ACCSL, Aminotran_1_2 domain-containing protein in Bos taurus

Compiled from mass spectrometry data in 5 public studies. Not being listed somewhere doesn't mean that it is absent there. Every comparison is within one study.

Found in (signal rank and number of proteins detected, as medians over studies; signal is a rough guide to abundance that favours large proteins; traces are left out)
4-6 cell embryo	no. 39 of 1600 (1 study)
8-12 cell embryo	no. 39 of 1600 (1 study)
embryo	no. 53 of 1700 (1 study)
blastocyst	no. 300 of 2200 (2 studies, 180 to 420)
oocytes	no. 190 of 700 (2 studies, 150 to 240)

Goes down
blastocyst vs 8-12 cell stage — pools of 4 in vivo-developed embryos from Holstein donor cows — 4× (n=4)